LOC100784636 Thaumatin-like protein, Glycine max

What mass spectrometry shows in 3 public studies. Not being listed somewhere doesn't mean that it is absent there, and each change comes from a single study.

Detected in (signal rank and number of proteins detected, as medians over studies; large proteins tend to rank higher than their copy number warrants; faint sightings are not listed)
- radicle	rank 840 of 3100 (1 study)
- seed	rank 1200 of 3500 (1 study)
- root	rank 1800 of 5500 (1 study)